# THOC3, THO complex 3, Chlorocebus sabaeus [A0A0D9RAR6]

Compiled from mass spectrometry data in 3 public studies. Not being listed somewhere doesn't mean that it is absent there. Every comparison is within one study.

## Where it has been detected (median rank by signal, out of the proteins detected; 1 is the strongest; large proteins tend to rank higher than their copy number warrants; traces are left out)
* Vero E6 cells (Chlorocebus sabaeus with Severe acute respiratory syndrome coronavirus 2) — no. 1400 of 5200 (2 studies, 800 to 1900)
* Vero E6 cells — no. 1400 of 5100 (2 studies, 890 to 1800)
* COS-7 cells — no. 3000 of 7900 (1 study)